SET (SET nuclear oncogene) in Bos taurus

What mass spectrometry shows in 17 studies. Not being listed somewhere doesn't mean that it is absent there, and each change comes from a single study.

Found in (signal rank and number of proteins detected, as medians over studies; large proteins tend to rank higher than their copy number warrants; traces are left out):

testis [no. 230 of 4400 (1 study)]
blastocyst [no. 260 of 2200 (2 studies, 110 to 420)]
corpus luteum [no. 250 of 1700 (1 study)]
anterior pituitary [no. 440 of 3800 (1 study)]
cumulus cells [no. 340 of 2100 (1 study)]
vitreous humor [no. 270 of 1200 (1 study)]
granulosa cells [no. 590 of 4100 (1 study)]
MDBK cells (Bos taurus with Caprine alphaherpesvirus 1) [no. 750 of 3100 (1 study)]
MDBK cells [no. 790 of 3100 (1 study)]
endometrial epithelial cells [no. 610 of 1700 (1 study)]
submandibular gland [no. 880 of 3100 (1 study)]
kidney [no. 1400 of 5200 (1 study)]
embryo [no. 900 of 1700 (1 study)]
rumen epithelium [no. 1500 of 3000 (1 study)]
4-6 cell embryo [no. 1100 of 1600 (1 study)]
sperm [no. 1400 of 2500 (1 study)]
arcuate nucleus [no. 2000 of 4300 (1 study)]

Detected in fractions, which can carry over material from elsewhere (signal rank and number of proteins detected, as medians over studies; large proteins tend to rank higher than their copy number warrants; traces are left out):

endometrium, decellularized extracellular matrix [no. 310 of 1900 (1 study)]
ovarian medulla, decellularized extracellular matrix [no. 460 of 2200 (1 study)]
ovarian cortex, decellularized extracellular matrix [no. 440 of 1900 (1 study)]
oviduct, decellularized extracellular matrix [no. 620 of 2500 (1 study)]

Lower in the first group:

pregnancy month >7 vs month 1-2 [corpus luteum of German Fleckvieh dairy cows]: 1.9x (n=8)

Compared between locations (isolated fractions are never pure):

endometrium vs oviduct [Bos taurus decellularized extracellular matrix]: 1.9x higher (n=10)